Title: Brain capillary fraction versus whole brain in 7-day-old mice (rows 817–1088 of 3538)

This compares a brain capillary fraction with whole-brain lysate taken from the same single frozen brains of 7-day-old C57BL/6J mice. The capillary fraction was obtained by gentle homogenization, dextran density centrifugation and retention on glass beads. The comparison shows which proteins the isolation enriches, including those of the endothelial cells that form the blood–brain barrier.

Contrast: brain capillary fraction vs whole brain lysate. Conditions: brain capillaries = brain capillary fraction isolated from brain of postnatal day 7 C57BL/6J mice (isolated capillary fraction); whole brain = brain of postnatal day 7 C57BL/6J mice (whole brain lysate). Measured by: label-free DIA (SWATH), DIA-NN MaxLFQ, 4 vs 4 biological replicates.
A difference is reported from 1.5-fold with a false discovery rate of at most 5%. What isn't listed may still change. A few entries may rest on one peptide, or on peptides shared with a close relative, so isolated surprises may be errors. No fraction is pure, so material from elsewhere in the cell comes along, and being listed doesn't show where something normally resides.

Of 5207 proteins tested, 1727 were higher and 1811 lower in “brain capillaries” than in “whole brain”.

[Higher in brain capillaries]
Slc25a24 [Q8BMD8]: 6.4x, 4/4 agree; Ctsc [P97821]: 6.4x, 4/4 agree; Anxa3 [O35639]: 6.4x, 4/4 agree; Rcl1 [Q9JJT0]: 6.3x, 4/4 agree; Anxa11 [P97384]: 6.3x, 4/4 agree; Mcam [Q8R2Y2]: 6.3x, 4/4 agree; Fus [P56959]: 6.3x, 4/4 agree; Cd2ap [Q9JLQ0]: 6.3x, 4/4 agree; Zic2 [Q62520]: 6.3x, 4/4 agree.
Fam3a [Q9D8T0]: 6.3x, 4/4 agree; Slc7a5 [Q9Z127]: 6.2x, 4/4 agree; Itga7 [Q61738]: 6.2x, 4/4 agree; Col18a1 [P39061]: 6.2x, 4/4 agree; Paqr7 [Q80ZE4]: 6.2x, 3/3 agree; Pnpla6 [Q3TRM4]: 6.1x, 4/4 agree; Tpm1 [P58771]: 6.1x, 4/4 agree; Cers2 [Q924Z4]: 6.1x, 4/4 agree; Acot2 [Q9QYR9]: 6.1x, 4/4 agree.
Magt1 [Q9CQY5]: 6x, 4/4 agree; Tmem109 [Q3UBX0]: 6x, 4/4 agree; Myh11/Myh10 [O08638]: 6x, 4/4 agree; Baz2a [Q91YE5]: 6x, 4/4 agree; Triobp [Q99KW3]: 6x, 4/4 agree; Crygd/Cryga/Cryge/… [P04342]: 6x, 4/4 agree; Acadl [P51174]: 6x, 4/4 agree; Ror2 [Q9Z138]: 6x, 4/4 agree; Hadh [Q61425]: 5.9x, 4/4 agree.
Mrc1 [Q61830]: 5.9x, 4/4 agree; H2bc21 [Q64524]: 5.9x, 4/4 agree; Ahnak [E9Q616]: 5.9x, 4/4 agree; Enpep [P16406]: 5.8x, 4/4 agree; Colec12 [Q8K4Q8]: 5.8x, 4/4 agree; Tor1aip2 [Q8BYU6]: 5.8x, 4/4 agree; Lamp2 [P17047]: 5.8x, 4/4 agree; Maoa [Q64133]: 5.8x, 4/4 agree; Ptgs1 [P22437]: 5.7x, 4/4 agree.
Gng5 [Q80SZ7]: 5.7x, 4/4 agree; Fras1 [Q80T14]: 5.7x, 4/4 agree; Sntb2 [Q61235]: 5.7x, 4/4 agree; Ano6 [Q6P9J9]: 5.6x, 4/4 agree; Ints5 [Q8CHT3]: 5.6x, 4/4 agree; Smarca5 [Q91ZW3]: 5.6x, 4/4 agree; Tspan31 [Q9CQ88]: 5.6x, 4/4 agree; Nrm [Q8VC65]: 5.6x, 4/4 agree; Ubxn7 [Q6P5G6]: 5.5x, 4/4 agree.
Col15a1 [O35206]: 5.5x, 4/4 agree; Pltp [P55065]: 5.5x, 4/4 agree; Bcat2 [O35855]: 5.5x, 4/4 agree; Fkbp9 [Q9Z247]: 5.5x, 4/4 agree; Eogt [Q8BYW9]: 5.4x, 4/4 agree; Adam10 [O35598]: 5.4x, 4/4 agree; Gatm [Q9D964]: 5.4x, 4/4 agree; Cald1 [E9QA15]: 5.4x, 4/4 agree; Abca1 [P41233]: 5.4x, 4/4 agree.
Itga3 [Q62470]: 5.3x, 4/4 agree; Q3UE31 (Uncharacterized protein KIAA0930 homolog): 5.3x, 2/2 agree; Fmo1 [P50285]: 5.3x, 4/4 agree; Lrrn3 [Q8CBC6]: 5.3x, 3/3 agree; Brd3/Brd4 [Q8K2F0]: 5.2x, 4/4 agree; Hadha [Q8BMS1]: 5.2x, 4/4 agree; Gusb [P12265]: 5.2x, 4/4 agree; Tmtc3 [Q8BRH0]: 5.2x, 4/4 agree; Zfp362 [B1ASA5]: 5.2x, 4/4 agree.
Tmbim6 [Q9D2C7]: 5.1x, 4/4 agree; Thoc7 [Q7TMY4]: 5.1x, 4/4 agree; Cpt2 [P52825]: 5.1x, 4/4 agree; Ubtf [P25976]: 5.1x, 4/4 agree; Nelfb [Q8C4Y3]: 5x, 4/4 agree; Tpp1 [O89023]: 5x, 4/4 agree; Ehd2 [Q8BH64]: 5x, 4/4 agree; Cpne3 [Q8BT60]: 4.9x, 4/4 agree; H2ac21 [Q64522]: 4.9x, 4/4 agree.
Tspan14 [Q8QZY6]: 4.9x, 4/4 agree; Ebp [P70245]: 4.9x, 4/4 agree; Arpc1b [Q9WV32]: 4.9x, 4/4 agree; Serhl [Q9EPB5]: 4.8x, 4/4 agree; Snx9 [Q91VH2]: 4.8x, 4/4 agree; Zmpste24 [Q80W54]: 4.8x, 4/4 agree; Ddx3y/Ddx3x [Q62095]: 4.8x, 4/4 agree; Bok [O35425]: 4.8x, 4/4 agree; Numa1 [E9Q7G0]: 4.8x, 4/4 agree.
Znf22 [Q9ERU3]: 4.8x, 4/4 agree; Lman1 [Q9D0F3]: 4.8x, 4/4 agree; Elovl5 [Q8BHI7]: 4.8x, 4/4 agree; Man2b1 [O09159]: 4.8x, 4/4 agree; Utrn [E9Q6R7]: 4.8x, 4/4 agree; Sec61g [P60060]: 4.8x, 4/4 agree; Tns1 [E9Q0S6]: 4.7x, 4/4 agree; Folr1 [P35846]: 4.7x, 4/4 agree; Cpne1 [Q8C166]: 4.7x, 4/4 agree.
Senp8 [Q9D2Z4]: 4.7x, 4/4 agree; Dpagt1 [P42867]: 4.7x, 4/4 agree; Mospd1 [Q8VEL0]: 4.6x, 4/4 agree; Myof [Q69ZN7]: 4.6x, 4/4 agree; Gsn [P13020]: 4.6x, 4/4 agree; Dhrs7 [Q9CXR1]: 4.6x, 4/4 agree; Ddx3x [Q62167]: 4.6x, 4/4 agree; Tjp2 [Q9Z0U1]: 4.6x, 4/4 agree; Ca14 [Q9WVT6]: 4.6x, 4/4 agree.
Ints4 [Q8CIM8]: 4.5x, 4/4 agree; Glmp [Q9JHJ3]: 4.5x, 4/4 agree; Gdpd5 [Q640M6]: 4.5x, 4/4 agree; Cwc22 [Q8C5N3]: 4.5x, 4/4 agree; Mvp [Q9EQK5]: 4.5x, 4/4 agree; Tmed5 [Q9CXE7]: 4.5x, 4/4 agree; Wasf2 [Q8BH43]: 4.4x, 4/4 agree; Pck2 [Q8BH04]: 4.4x, 4/4 agree; Serinc3 [Q9QZI9]: 4.4x, 4/4 agree.
Iqgap1 [Q9JKF1]: 4.4x, 4/4 agree; Stag2/Stag1 [O35638]: 4.4x, 4/4 agree; Tm7sf3 [Q9CRG1]: 4.4x, 4/4 agree; Tor1aip1 [Q921T2]: 4.4x, 4/4 agree; Sec16a [E9QAT4]: 4.4x, 4/4 agree; Erap1 [Q9EQH2]: 4.4x, 4/4 agree; Sec63 [Q8VHE0]: 4.4x, 4/4 agree; Mphosph10 [Q810V0]: 4.4x, 4/4 agree; Tapbp [Q9R233]: 4.4x, 4/4 agree.
Srd5a3 [Q9WUP4]: 4.3x, 4/4 agree; Tln1 [P26039]: 4.3x, 4/4 agree; Extl3 [Q9WVL6]: 4.3x, 4/4 agree; Lima1 [Q9ERG0]: 4.3x, 4/4 agree; Rapgef5 [Q8C0Q9]: 4.3x, 4/4 agree; H2-L [P01897]: 4.3x, 4/4 agree; Fbln2 [P37889]: 4.3x, 4/4 agree; Selenon [D3Z2R5]: 4.3x, 4/4 agree; Hadhb [Q99JY0]: 4.3x, 4/4 agree.
Cr1l [Q64735]: 4.3x, 4/4 agree; Glt8d1 [Q6NSU3]: 4.3x, 4/4 agree; Tor1b [Q9ER41]: 4.2x, 4/4 agree; Nr2f2/Nr2f1 [P43135]: 4.2x, 4/4 agree; Atp7a [Q64430]: 4.2x, 4/4 agree; Alpl [P09242]: 4.2x, 4/4 agree; Lmna [P48678]: 4.2x, 4/4 agree; Mtarc2 [Q922Q1]: 4.2x, 4/4 agree; Lamc3 [Q9R0B6]: 4.2x, 4/4 agree.

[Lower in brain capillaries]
Ldhb [P16125]: 6.4x, 4/4 agree; Dbi [P31786]: 6.4x, 4/4 agree; Elavl2/Elavl3/Elavl4 [Q60899]: 6.4x, 4/4 agree; Diras1 [Q91Z61]: 6.4x, 2/2 agree; Slc17a6 [Q8BLE7]: 6.3x, 2/2 agree; Itpa [Q9D892]: 6.3x, 4/4 agree; Kcnd2 [Q9Z0V2]: 6.3x, 2/2 agree; Npepps [Q11011]: 6.3x, 4/4 agree; Drg2 [Q9QXB9]: 6.2x, 4/4 agree; Ppia [P17742]: 6.2x, 4/4 agree; Ranbp1 [P34022]: 6.2x, 4/4 agree; Fscn1 [Q61553]: 6.2x, 4/4 agree; Sumo2 [P61957]: 6.2x, 4/4 agree; Rab3a [P63011]: 6.2x, 4/4 agree; Sptbn2 [Q68FG2]: 6.2x, 4/4 agree; Celf2 [Q9Z0H4]: 6.2x, 4/4 agree; Mapk8 [Q91Y86]: 6.2x, 3/3 agree; Ncald [Q91X97]: 6.2x, 4/4 agree; Tubb4a [Q9D6F9]: 6.1x, 4/4 agree; Gdap1 [O88741]: 6.1x, 4/4 agree; Plxnc1 [Q9QZC2]: 6.1x, 3/3 agree; Tktl1 [Q99MX0]: 6.1x, 3/3 agree.
Aprt [P08030]: 6.1x, 4/4 agree; Dtd1 [Q9DD18]: 6.1x, 4/4 agree; Prps1l1 [Q8C5R8]: 6.1x, 4/4 agree; Adprh [P54923]: 6.1x, 4/4 agree; Hpcal1/Hpca [P62748]: 6.1x, 4/4 agree; Hsp90aa1/Hsp90ab1 [P07901]: 6.1x, 4/4 agree; Stip1 [Q60864]: 6.1x, 4/4 agree; Phf24 [Q80TL4]: 6.1x, 2/2 agree; Fsd1l [Q8BYN5]: 6x, 3/3 agree; Gphn [Q8BUV3]: 6x, 4/4 agree; Fgf12 [P61329]: 6x, 4/4 agree; Pak3 [Q61036]: 6x, 3/3 agree; Map2 [P20357]: 6x, 4/4 agree; Tuba1a [P68369]: 6x, 4/4 agree; Ggt7 [Q99JP7]: 6x, 4/4 agree; Tuba4a/Tuba8 [P68368]: 6x, 4/4 agree; Plcb1 [Q9Z1B3]: 6x, 4/4 agree; Rab3b [Q9CZT8]: 6x, 2/2 agree; Acly [Q91V92]: 5.9x, 4/4 agree; Epha4/Epha5 [Q03137]: 5.9x, 4/4 agree; Vgf [Q0VGU4]: 5.9x, 4/4 agree; Ptms [Q9D0J8]: 5.9x, 4/4 agree.
Map2k1/Map2k2 [P31938]: 5.9x, 3/3 agree; Mdp1 [Q9D967]: 5.9x, 3/3 agree; Gstp1 [P19157]: 5.9x, 4/4 agree; Tuba8 [Q9JJZ2]: 5.9x, 4/4 agree; Slc25a23 [Q6GQS1]: 5.9x, 3/3 agree; Ldha [P06151]: 5.8x, 4/4 agree; Ndrg4 [Q8BTG7]: 5.8x, 4/4 agree; Pgls [Q9CQ60]: 5.8x, 4/4 agree; Ppp5c [Q60676]: 5.7x, 2/2 agree; Ppp2r2a/Ppp2r2c [Q6P1F6]: 5.7x, 4/4 agree; Tbca [P48428]: 5.7x, 4/4 agree; Cbr1 [P48758]: 5.7x, 4/4 agree; Ctnnd2/Pkp4 [O35927]: 5.7x, 4/4 agree; Acsbg1 [Q99PU5]: 5.7x, 4/4 agree; Usp14 [Q9JMA1]: 5.7x, 4/4 agree; Tpi1 [P17751]: 5.7x, 4/4 agree; Gria2 [P23819]: 5.7x, 4/4 agree; Tkt [P40142]: 5.7x, 4/4 agree; Srr [Q9QZX7]: 5.6x, 2/2 agree; Aldoa [P05064]: 5.6x, 4/4 agree; Snap91/Picalm [Q61548]: 5.6x, 4/4 agree; Abr [Q5SSL4]: 5.6x, 3/3 agree.
Cmpk1 [Q9DBP5]: 5.6x, 4/4 agree; Neo1 [P97798]: 5.6x, 2/2 agree; Palm [Q9Z0P4]: 5.6x, 4/4 agree; Eif5a [P63242]: 5.6x, 4/4 agree; Mtmr9 [Q9Z2D0]: 5.6x, 2/2 agree; Plppr3 [Q7TPB0]: 5.6x, 3/3 agree; Kcna2 [P63141]: 5.6x, 2/2 agree; Impa1 [O55023]: 5.6x, 4/4 agree; Gdi2 [Q61598]: 5.6x, 4/4 agree; Faah [O08914]: 5.5x, 2/2 agree; Ube2k [P61087]: 5.5x, 4/4 agree; Pde10a [Q8CA95]: 5.5x, 3/3 agree; Oga [Q9EQQ9]: 5.5x, 4/4 agree; Asrgl1 [Q8C0M9]: 5.5x, 4/4 agree; Ppp2r1a [Q76MZ3]: 5.5x, 4/4 agree; Ptpa [P58389]: 5.5x, 4/4 agree; Sars1 [P26638]: 5.5x, 4/4 agree; Grin1 [P35438]: 5.4x, 3/3 agree; Tsnax [Q9QZE7]: 5.4x, 2/2 agree; Phpt1 [Q9DAK9]: 5.4x, 4/4 agree; Ciapin1 [Q8WTY4]: 5.4x, 4/4 agree; Nudcd3 [Q8R1N4]: 5.4x, 2/2 agree.
Igsf21 [Q7TNR6]: 5.4x, 4/4 agree; Ctnna2 [Q61301]: 5.4x, 4/4 agree; Arpc1a [Q9R0Q6]: 5.4x, 4/4 agree; Prep [Q9QUR6]: 5.4x, 4/4 agree; Sh3bgrl [Q9JJU8]: 5.4x, 4/4 agree; Aars1 [Q8BGQ7]: 5.4x, 4/4 agree; Gapdh [P16858]: 5.4x, 4/4 agree; Arf2 [Q8BSL7]: 5.4x, 4/4 agree; Gmfb [Q9CQI3]: 5.4x, 4/4 agree; Fabp3 [P11404]: 5.3x, 4/4 agree; Arf4/Arf5/Arf2 [P61750]: 5.3x, 4/4 agree; Grik2 [P39087]: 5.3x, 2/2 agree; Rbm3 [O89086]: 5.3x, 4/4 agree; Pcmt1 [P23506]: 5.3x, 2/2 agree; Rab3c [P62823]: 5.3x, 3/3 agree; Ppp2r5e [Q61151]: 5.3x, 4/4 agree; Cadm1 [Q8R5M8]: 5.3x, 4/4 agree; Atl1 [Q8BH66]: 5.3x, 4/4 agree; Tceal5 [Q8CCT4]: 5.3x, 2/2 agree; Cacybp [Q9CXW3]: 5.2x, 4/4 agree; Snx12 [O70493]: 5.2x, 4/4 agree; Rheb [Q921J2]: 5.2x, 4/4 agree.
Prelid3a [Q8VE85]: 5.2x, 2/2 agree; Apba1 [B2RUJ5]: 5.2x, 4/4 agree; Acp1 [Q9D358]: 5.2x, 2/2 agree; Tsc1 [Q9EP53]: 5.2x, 4/4 agree; Ykt6 [Q9CQW1]: 5.2x, 4/4 agree; Gstm5 [P48774]: 5.2x, 4/4 agree; Cnbp [P53996]: 5.2x, 4/4 agree; Tbcd [Q8BYA0]: 5.2x, 3/3 agree; Lin7a [Q8JZS0]: 5.2x, 2/2 agree; Napb [P28663]: 5.1x, 4/4 agree; Islr2 [Q5RKR3]: 5.1x, 2/2 agree; Pea15 [Q62048]: 5.1x, 4/4 agree; Kcnab2 [P62482]: 5.1x, 2/2 agree; Eef1a2 [P62631]: 5.1x, 4/4 agree; Sez6 [Q7TSK2]: 5.1x, 3/3 agree; Atp6v1h [Q8BVE3]: 5.1x, 4/4 agree; Psat1 [Q99K85]: 5.1x, 4/4 agree; Nutf2 [P61971]: 5.1x, 4/4 agree; Cdh2 [P15116]: 5.1x, 4/4 agree; Akr1b1 [P45376]: 5.1x, 4/4 agree; Ckmt1 [P30275]: 5.1x, 4/4 agree; Pkm [P52480]: 5x, 4/4 agree.
Chl1 [P70232]: 5x, 4/4 agree; Pgk1 [P09411]: 5x, 4/4 agree; Evl [P70429]: 5x, 2/2 agree; Rabggta [Q9JHK4]: 5x, 3/3 agree; Gstm1/Gstm5 [P10649]: 5x, 4/4 agree.